Title: PTRH2 (Peptidyl-tRNA hydrolase 2, mitochondrial) in Homo sapiens (entries 1 to 288 of 864)

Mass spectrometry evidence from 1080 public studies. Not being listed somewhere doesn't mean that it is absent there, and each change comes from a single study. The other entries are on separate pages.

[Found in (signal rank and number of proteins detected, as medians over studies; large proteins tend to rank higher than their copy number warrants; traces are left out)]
- NUGC-4 cells | no. 120 of 2300 (1 study)
- NBL-S cells | no. 340 of 3900 (1 study)
- MCF7-TR cells | no. 220 of 1300 (1 study)
- NLF cells | no. 450 of 3600 (1 study)
- MKN45 cells | no. 390 of 2400 (1 study)
- C3A cells | no. 490 of 3400 (1 study)
- H4 cells | no. 610 of 5100 (1 study)
- pancreatic cancer cells | no. 760 of 6300 (3 studies, 760 to 2800)
- OVCAR-3 cells | no. 850 of 7300 (3 studies, 640 to 1100)
- HFE145 cells | no. 500 of 2400 (1 study)
- OV231 cells | no. 880 of 7200 (1 study)
- glioblastoma primary cells | no. 590 of 3200 (1 study)
- RCC4 cells | no. 850 of 6300 (1 study)
- skin organoid epidermis | no. 910 of 7100 (1 study)
- ChiPS4 cells | no. 750 of 3900 (1 study)
- HEK293T cells (Homo sapiens with Severe acute respiratory syndrome coronavirus 2) | no. 900 of 5200 (1 study)
- lung microvascular endothelial cells | no. 840 of 4600 (1 study)
- 451Lu cells | no. 780 of 4000 (1 study)
- NUGC cells | no. 590 of 2200 (1 study)
- TIG-3 cells | no. 1100 of 6700 (1 study)
- BJ fibroblasts | no. 640 of 2500 (1 study)
- PSN1 cells | no. 1200 of 8900 (1 study)
- A549 cells (Homo sapiens with Human adenovirus C serotype 5) | no. 980 of 5600 (1 study)
- BT-474 cells | no. 1200 of 7700 (2 studies, 970 to 1300)
- OCI cells | no. 710 of 2900 (1 study)
- KYSE-270 cells | no. 1200 of 8300 (1 study)
- U-87 MG cells | no. 1200 of 7400 (3 studies, 970 to 3600)
- HMC3 cells | no. 1200 of 8100 (2 studies, 900 to 1500)
- KM12 cells | no. 1100 of 6700 (1 study)
- COR-L24 cells | no. 1200 of 8500 (1 study)
- HepAD38 cells | no. 920 of 4400 (1 study)
- LPS141 cells | no. 1100 of 6600 (1 study)
- SK-N-BE(2)-C cells | no. 950 of 4700 (1 study)
- OECM-1 cells | no. 1200 of 6700 (1 study)
- SK-HEP-1 cells | no. 870 of 3600 (1 study)
- SaOS-2 cells | no. 1100 of 5400 (2 studies, 740 to 1400)
- pluripotent stem cells | no. 1100 of 5600 (1 study)
- H4 neuroglioma cells | no. 870 of 3500 (1 study)
- myospheres | no. 750 of 2500 (1 study)
- T-REx-293 cells | no. 1300 of 7100 (2 studies, 1000 to 1500)
- EGI-1 cells | no. 1200 of 5800 (1 study)
- 143B cells | no. 1100 of 4500 (1 study)
- low-grade serous ovarian carcinoma cell lines | no. 1200 of 5500 (1 study)
- SK-N-BE(2) cells (Homo sapiens with Human alphaherpesvirus 3) | no. 1200 of 5600 (1 study)
- MCF7 cells | no. 1100 of 4400 (32 studies, middle half 850 to 1400)
- umbilical vein endothelial cells | no. 1200 of 5400 (5 studies, 1100 to 3300)
- differentiated neural progenitor cells | no. 1300 of 5900 (1 study)
- iPSC-derived endothelial cells | no. 1300 of 6700 (1 study)
- germinal vesicle oocytes | no. 1300 of 6000 (1 study)
- low-grade serous ovarian cancer cells | no. 970 of 3400 (1 study)
- endothelial colony forming cells | no. 1500 of 8300 (1 study)
- microglia | no. 1400 of 7200 (1 study)
- SK-MEL-239 cells | no. 1200 of 4700 (1 study)
- SH-SY5Y cells | no. 1400 of 7100 (15 studies, middle half 1200 to 2400)
- RH36 cells | no. 1100 of 4300 (1 study)
- N/TERT-1 keratinocytes | no. 1400 of 6900 (1 study)
- BxPC-3 cells | no. 990 of 3400 (2 studies)
- SK-N-SH cells | no. 980 of 3300 (1 study)
- SW1990 cells | no. 1400 of 7000 (1 study)
- WM-266-4 cells | no. 850 of 2500 (1 study)
- primary hepatocytes | no. 1300 of 5400 (2 studies, 1200 to 1300)
- A549 cells (Homo sapiens with Influenza B virus) | no. 1300 of 5300 (1 study)
- Ewing sarcoma cells | no. 1500 of 7300 (1 study)
- CuFi-5 cells | no. 1100 of 3700 (1 study)
- IMR-90 cells | no. 1500 of 7500 (1 study)
- A549 cells (Homo sapiens with Severe acute respiratory syndrome coronavirus 2) | no. 1100 of 4100 (4 studies, 720 to 1600)
- BT40 cells | no. 1200 of 4600 (1 study)
- Ramos cells | no. 1200 of 4500 (5 studies, 900 to 1900)
- AMO-1 cells | no. 1300 of 5300 (1 study)
- SCaBER cells | no. 1300 of 5400 (1 study)
- organotypic epidermis | no. 1500 of 6700 (1 study)
- SK-N-SH cells (Homo sapiens with West Nile virus) | no. 1000 of 3200 (1 study)
- NB1 cells | no. 1600 of 8300 (2 studies, 1400 to 1900)
- MNT-1 cells | no. 1400 of 5800 (2 studies, 1200 to 1500)
- cultured breast cell line | no. 1500 of 6900 (1 study)
- skeletal muscle myotubes | no. 1100 of 3400 (2 studies, 870 to 1300)
- SK-MEL-147 cells | no. 1600 of 8000 (1 study)
- SK-N-SH cells (Homo sapiens with Japanese encephalitis virus) | no. 1000 of 3200 (1 study)
- cultured cancer cells | no. 1700 of 8300 (1 study)
- articular chondrocytes | no. 1600 of 7200 (1 study)
- SF188 cells | no. 980 of 2800 (1 study)
- intestinal organoid monolayers (Homo sapiens with microbial community) | no. 1500 of 6300 (1 study)
- HepG2 cells | no. 1500 of 6000 (20 studies, middle half 1200 to 2300)
- embryonic stem cells | no. 1600 of 7100 (6 studies, 1200 to 5600)
- bone marrow plasma cells | no. 1300 of 4900 (2 studies, 1300 to 1400)
- keratinocytes | no. 1200 of 4200 (5 studies, 920 to 1900)
- SeAx cells | no. 1100 of 3500 (1 study)
- proximal tubular epithelial cells | no. 1500 of 6400 (1 study)
- prostate cancer cells | no. 1800 of 8400 (2 studies, 1400 to 2100)
- HMEC-1 cells | no. 1100 of 3300 (1 study)
- OE33 cells | no. 1300 of 4600 (2 studies, 870 to 1700)
- SK-N-SH cells (Homo sapiens with Severe acute respiratory syndrome coronavirus 2) | no. 1300 of 4600 (1 study)
- A549 cells | no. 1600 of 6200 (28 studies, middle half 1200 to 2300)
- bile duct | no. 1300 of 4600 (1 study)
- iPSC-derived astrocytes | no. 1600 of 6800 (4 studies, 1300 to 3300)
- HCT116 cells | no. 1500 of 5400 (32 studies, middle half 1300 to 2000)
- amniotic fluid cells | no. 1000 of 2700 (1 study)
- epithelial cells | no. 1100 of 2900 (1 study)
- RPE1 cells | no. 1200 of 3700 (4 studies, 830 to 1500)
- Kasumi-1 cells | no. 1500 of 5200 (2 studies, 930 to 2000)
- Huh7 cells | no. 1700 of 7300 (10 studies, middle half 1300 to 2200)
- MKN cells | no. 960 of 2200 (1 study)
- hepatic stellate cells | no. 1600 of 6400 (1 study)
- QBI-293 cells | no. 1700 of 7000 (1 study)
- colon cancer cells | no. 1600 of 6100 (1 study)
- Merkel cell carcinoma xenograft tumor (Homo sapiens with Mus musculus) | no. 2100 of 11000 (1 study)
- LS1034 cells | no. 1800 of 7900 (1 study)
- A549-ACE2 cells (Homo sapiens with Severe acute respiratory syndrome-related coronavirus) | no. 1600 of 5700 (1 study)
- induced pluripotent stem cells | no. 1800 of 7300 (18 studies, middle half 1300 to 2500)
- stratum corneum | no. 1200 of 3500 (1 study)
- MelJuSo cells | no. 1500 of 5000 (2 studies, 1300 to 1600)
- CD4+ T cells | no. 1800 of 7700 (2 studies, 1000 to 2600)
- SW480 and SW620 cells | no. 1300 of 3700 (1 study)
- WM239A cells | no. 1800 of 7200 (1 study)
- BE(2)-C cells | no. 1500 of 5400 (2 studies, 1500 to 1600)
- OCI-AML3 cells | no. 1400 of 4300 (3 studies, 1100 to 2900)
- cardiac endothelial cells | no. 1900 of 8400 (1 study)
- LNCaP AI cells | no. 1700 of 6700 (1 study)
- pericytes | no. 1700 of 6500 (1 study)
- iPSC-derived cardiomyocyte differentiation culture | no. 1400 of 4400 (1 study)
- bladder cancer cell lines | no. 1500 of 4900 (1 study)
- A549 cells (Homo sapiens with Influenza A virus) | no. 1800 of 7100 (4 studies, 1400 to 3000)
- HPAC cells | no. 1400 of 4300 (2 studies, 1200 to 1600)
- SU.86.86 cells | no. 1900 of 7900 (1 study)
- lentoid bodies | no. 2000 of 8700 (1 study)
- fibroblasts (Homo sapiens with Human betaherpesvirus 5) | no. 1800 of 6900 (1 study)
- BT12 cells | no. 1000 of 2400 (1 study)
- RD cells | no. 1900 of 7700 (2 studies, 1800 to 1900)
- induced hepatocytes | no. 1700 of 5900 (1 study)
- C-28/I2 cells | no. 1300 of 3800 (1 study)
- Panc 10.05 cells | no. 1600 of 5500 (1 study)
- myoblasts (Homo sapiens with Zika virus) | no. 1200 of 3300 (1 study)
- 293T cells (Homo sapiens with Severe acute respiratory syndrome coronavirus 2) | no. 1900 of 7600 (1 study)
- HAP1 cells | no. 1800 of 7000 (10 studies, middle half 1500 to 2300)
- Jurkat cells | no. 1700 of 6200 (15 studies, middle half 1500 to 2200)
- 1BR3-hTERT cells | no. 1900 of 7400 (1 study)
- UM-UC-3 cells | no. 1400 of 4100 (2 studies, 1200 to 1600)
- BLM cells | no. 1900 of 7700 (1 study)
- neural progenitor cells | no. 1800 of 6500 (4 studies, 870 to 2400)
- DAOY cells | no. 1700 of 5900 (2 studies, 1300 to 2100)
- CD4+ CAR-T cells | no. 1600 of 5100 (1 study)
- RPMI-8226 cells | no. 1800 of 6200 (2 studies, 1500 to 2000)
- fibroblasts (Homo sapiens with human cytomegalovirus) | no. 1800 of 6600 (1 study)
- MOLM-13 cells | no. 1700 of 5800 (3 studies, 1000 to 2800)
- T47D cells | no. 1400 of 3800 (7 studies, 790 to 2700)
- BEAS-2B cells | no. 1600 of 5100 (2 studies, 850 to 2400)
- Caki-1 cells | no. 1100 of 2300 (2 studies, 790 to 1400)
- LNCaP cells | no. 1600 of 5000 (8 studies, middle half 1400 to 1800)
- OMM2.3 cells | no. 1300 of 3300 (1 study)
- SK-MEL-2 cells | no. 1800 of 6600 (1 study)
- HEK293 cells | no. 1700 of 6000 (46 studies, middle half 1200 to 2200)
- kidney endothelial cells | no. 2100 of 8500 (1 study)
- blood outgrowth endothelial cells | no. 2100 of 8300 (1 study)
- EA.hy926 cells | no. 2000 of 7900 (2 studies)
- SNU-387 cells | no. 1800 of 6300 (2 studies, 1600 to 2000)
- RKO cells | no. 1700 of 5600 (8 studies, middle half 1600 to 2400)
- pancreatic ductal adenocarcinoma xenograft (Homo sapiens with Mus musculus) | no. 1200 of 2800 (1 study)
- HUVEC | no. 1800 of 6000 (7 studies, 650 to 2600)
- liver sinusoidal endothelial cells | no. 1900 of 6800 (1 study)
- AML blasts | no. 1700 of 5800 (2 studies, 1400 to 2100)
- hepatocyte spheroids | no. 1300 of 3200 (3 studies, 1200 to 1600)
- TT cells | no. 2100 of 8100 (1 study)
- trophectoderm-like cells | no. 2100 of 8600 (1 study)
- K562 cells | no. 1800 of 6200 (19 studies, middle half 1300 to 2800)
- hTERT-BJ-5ta fibroblasts | no. 1100 of 2300 (1 study)
- PC-3 cells | no. 1800 of 6400 (9 studies, middle half 1600 to 1900)
- SNU-C5 cells (Homo sapiens with Escherichia coli) | no. 2200 of 9100 (1 study)
- RERF-LC-KJ cells | no. 1300 of 3300 (1 study)
- blastocyst | no. 1800 of 5800 (1 study)
- mesenchymal stem cells | no. 1600 of 4800 (4 studies, 1100 to 3900)
- teratoma | no. 1400 of 3400 (1 study)
- granulosa cells | no. 1500 of 4000 (4 studies, 1300 to 2800)
- iPSC-derived macrophages | no. 1700 of 5300 (3 studies, 1600 to 2400)
- Panc-1 cells | no. 1900 of 6600 (5 studies, 900 to 2200)
- MO3.13 cells | no. 960 of 1700 (1 study)
- lung endothelial cells | no. 2200 of 8500 (1 study)
- U251 cells | no. 1700 of 5400 (3 studies, 1600 to 2200)
- MV4-11 cells | no. 1900 of 6300 (6 studies, 770 to 4200)
- valve interstitial cells | no. 2100 of 7600 (1 study)
- HLE-B3 cells | no. 1600 of 4600 (1 study)
- acute myeloid leukemia cells | no. 1500 of 4300 (1 study)
- BPH1 cells | no. 940 of 1600 (1 study)
- PEO1 cells | no. 1900 of 6300 (1 study)
- enteroids | no. 1900 of 6300 (1 study)
- SUIT-2 cells | no. 1200 of 2500 (1 study)
- MIA PaCa-2 cells | no. 1900 of 6100 (9 studies, middle half 1300 to 2200)
- brain endothelial cells | no. 2200 of 8500 (1 study)
- intracellular in epithelial cells (Pseudomonas aeruginosa with Homo sapiens) | no. 1600 of 4200 (1 study)
- MEG-01 cells | no. 2100 of 7300 (2 studies, 2000 to 2100)
- SW480 cells | no. 2000 of 6700 (8 studies, middle half 1600 to 2700)
- macrophages | no. 1500 of 3900 (1 study)
- prostate tumor xenograft | no. 940 of 1500 (1 study)
- LN-229 cells | no. 1300 of 2900 (1 study)
- HFF-1 cells (Homo sapiens with Human betaherpesvirus 5) | no. 1700 of 5100 (1 study)
- Hs 578T cells | no. 1900 of 5800 (1 study)
- trophectoderm stem cells | no. 1300 of 3000 (1 study)
- KM12L4a cells | no. 1800 of 5600 (1 study)
- HUVEC-CS cells | no. 1900 of 5900 (1 study)
- K029A cells | no. 2000 of 6600 (1 study)
- MCF7 and T47D cells | no. 2100 of 7400 (1 study)
- LP-1 cells | no. 2200 of 8100 (1 study)
- HT-29 cells | no. 2100 of 7100 (6 studies, 330 to 4500)
- leukemic stem/progenitor cells | no. 2200 of 7800 (1 study)
- dermal fibroblasts | no. 1900 of 5800 (7 studies, 570 to 3000)
- SNU-423 cells | no. 2000 of 6600 (1 study)
- U1 cells (Homo sapiens with Human immunodeficiency virus 1) | no. 2000 of 6400 (1 study)
- 293T cells | no. 1800 of 5400 (2 studies, 1800 to 1900)
- DU145 cells | no. 2000 of 6200 (2 studies, 1300 to 2700)
- liver endothelial cells | no. 2300 of 8400 (1 study)
- pericytes (Homo sapiens with Human immunodeficiency virus 1 with Severe acute respiratory syndrome coronavirus 2) | no. 2000 of 6500 (1 study)
- coronary artery endothelial cells | no. 1400 of 3100 (3 studies, 800 to 1500)
- Huh7 xenograft tumor (Homo sapiens with Mus musculus) | no. 1700 of 4400 (1 study)
- AC16 cells | no. 2000 of 6500 (2 studies)
- epidermis of skin equivalent | no. 1500 of 3700 (1 study)
- liver spheroids | no. 1500 of 3700 (2 studies, 920 to 2100)
- myoblasts | no. 1300 of 2700 (2 studies)
- intrahepatic cholangiocarcinoma cell lines | no. 1300 of 2700 (1 study)
- NCI-H23 cells | no. 2000 of 6100 (2 studies, 1800 to 2200)
- HL-60 cells | no. 1900 of 5400 (3 studies, 1500 to 2100)
- SNU-C5 cells | no. 2300 of 8000 (1 study)
- pericytes (Homo sapiens with Severe acute respiratory syndrome coronavirus 2) | no. 2000 of 6500 (1 study)
- craniopharyngioma | no. 1500 of 3600 (1 study)
- ECRF24 cells | no. 1500 of 3300 (1 study)
- endothelial cells | no. 1700 of 4300 (1 study)
- astrocytes | no. 1800 of 4800 (2 studies, 1400 to 2100)
- cardiac fibroblasts | no. 1400 of 3200 (2 studies, 1400 to 1500)
- ERα-CALUX cells | no. 1800 of 4700 (1 study)
- AML cells | no. 2000 of 5800 (4 studies, 1400 to 2800)
- alveolar type 2 epithelial cells | no. 1300 of 2600 (1 study)
- internal thoracic artery endothelial cells | no. 1400 of 3000 (1 study)
- LM3 cells | no. 1900 of 5300 (1 study)
- exocrine pancreas | no. 2000 of 5800 (2 studies, 1600 to 2400)
- SW1463 cells | no. 2400 of 8600 (1 study)
- A673 cells | no. 2000 of 5900 (2 studies, 1600 to 2400)
- jejunal enteroids | no. 2100 of 6700 (1 study)
- OMM2.5 cells | no. 1500 of 3400 (1 study)
- cancer-associated fibroblasts | no. 2100 of 6700 (2 studies, 1900 to 2400)
- neuroblastoma cells | no. 1400 of 2700 (2 studies, 950 to 1800)
- SUIT-2.028 cells | no. 1100 of 1700 (1 study)
- MDA-MB-231 cells | no. 1800 of 4700 (33 studies, middle half 1600 to 2200)
- Tig120 fibroblasts | no. 1500 of 3500 (1 study)
- NCI-H2030 cells | no. 2000 of 5600 (2 studies, 1900 to 2000)
- THP-1 cells (Homo sapiens with Semliki Forest virus) | no. 1900 of 4900 (1 study)
- NIH:OVCAR-3 cells | no. 1900 of 4900 (1 study)
- CD34+ hematopoietic stem/progenitor cells | no. 2200 of 7000 (1 study)
- T24 cells | no. 2000 of 5700 (3 studies, 1300 to 2300)
- mobilized peripheral blood CD34+ cells | no. 2400 of 8300 (1 study)
- A549-ACE2 cells (Homo sapiens with Severe acute respiratory syndrome coronavirus 2) | no. 2000 of 5700 (3 studies, 1600 to 2300)
- PC-3 and PC-3M cells | no. 1400 of 2600 (1 study)
- CFPAC-1 cells | no. 1300 of 2300 (1 study)
- HEK293T cells | no. 2000 of 5500 (38 studies, middle half 1500 to 2600)
- muscle-tendon tissue | no. 1500 of 3000 (1 study)
- Patu-T cells | no. 1400 of 2800 (1 study)
- prostate cancer organoids | no. 2300 of 7100 (1 study)
- hepatocyte-like cells | no. 1500 of 3300 (1 study)
- colorectal cancer organoids | no. 2100 of 6300 (2 studies, 1500 to 2800)
- gastric cancer cell lines | no. 2300 of 7500 (1 study)
- WI-38 cells | no. 1300 of 2500 (1 study)
- HFE cells | no. 1100 of 1700 (1 study)
- adipocytes | no. 1600 of 3700 (2 studies, 1200 to 2100)
- A549-ACE2 cells | no. 2000 of 5700 (3 studies, 1600 to 2400)
- pancreas | no. 1800 of 4500 (2 studies, 1700 to 1900)
- OE19 cells | no. 1500 of 3200 (1 study)
- MRC-5 cells | no. 1600 of 3500 (1 study)
- LS180 cells | no. 2800 of 11000 (1 study)
- SEM cells | no. 2400 of 8100 (1 study)
- iPSC-derived cardioids | no. 1800 of 4600 (1 study)
- glioblastoma stem cells | no. 1500 of 2900 (2 studies, 1200 to 1700)
- HPNE cells | no. 1900 of 4900 (1 study)
- bronchial epithelial cells (Homo sapiens with Severe acute respiratory syndrome-related coronavirus) | no. 2000 of 5400 (1 study)
- HCC1937 cells | no. 1700 of 4100 (1 study)
- oral squamous cell carcinoma | no. 1800 of 4600 (1 study)
- ACHN cells | no. 1600 of 3400 (1 study)
- JHOC-5 cells | no. 2300 of 6900 (2 studies, 2200 to 2300)
- PL45 cells | no. 1400 of 2500 (1 study)
- U2OS cells | no. 1900 of 4800 (20 studies, middle half 1000 to 2200)
- UPMM3 cells | no. 1600 of 3200 (1 study)
- hepatocytes | no. 1600 of 3500 (7 studies, 1400 to 2100)
- myotubes | no. 1400 of 2500 (3 studies, 620 to 3300)
- A1847 cells | no. 1800 of 4400 (1 study)
- MCF10A cells | no. 2100 of 5600 (9 studies, middle half 2000 to 2300)
- patient-derived glioblastoma cells | no. 1800 of 4100 (1 study)
- Caki-2 cells | no. 1600 of 3300 (1 study)
- prostate tumor orthograft (Homo sapiens with Mus musculus) | no. 1500 of 3000 (1 study)
- 2102Ep cells | no. 1600 of 3200 (1 study)
- Capan-2 cells | no. 2000 of 4900 (1 study)
- peripheral blood leukemia cells | no. 2100 of 5600 (3 studies, 2100 to 2200)
- HaCaT cells (Homo sapiens with Human alphaherpesvirus 1) | no. 2100 of 5800 (1 study)